## Amygdala metabolites in germ-free versus conventional male mice at ZT17

Germ-free mice, which have never carried microbes, were compared with conventionally colonized mice. The amygdala of adult males was collected at Zeitgeber time 17, in the middle of the dark phase when mice are active. Extracts were analyzed by untargeted negative-mode LC-MS.

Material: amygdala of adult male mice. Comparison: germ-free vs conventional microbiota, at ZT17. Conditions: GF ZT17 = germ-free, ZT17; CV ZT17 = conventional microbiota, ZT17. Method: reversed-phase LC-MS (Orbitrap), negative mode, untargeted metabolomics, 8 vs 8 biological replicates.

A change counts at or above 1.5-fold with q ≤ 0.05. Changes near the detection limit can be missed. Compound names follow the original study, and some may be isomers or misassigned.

Of 105 compounds tested, 5 were higher and 4 lower in “GF ZT17” than in “CV ZT17”.

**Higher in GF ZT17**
Acetylcholine: 12×, 8/8 agree; Imidazole: 2.7×, 8/8 agree; CAR 3:0: 2×, 8/8 agree; Pipecolic acid: 1.8×, 8/8 agree; Methionine sulfoxide: 1.7×, 8/8 agree.

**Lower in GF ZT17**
CAR 2:0: 3.2×, 8/8 agree; Thiamine: 2×, 7/8 agree; Spermine: 1.5×, 8/8 agree; N-Acetylglucosamine: 1.5×, 7/8 agree.

Acetylcholine shows the largest difference, higher in germ-free mice, but it is among the weakest signals in this negative-mode assay and breaks down rapidly after death, so that fold should be treated with caution. Imidazole, propionylcarnitine and pipecolic acid are also higher in germ-free amygdala, while acetylcarnitine, thiamine and spermine are lower. Germ-free mice also differ from conventional mice in housing and sterilized diet.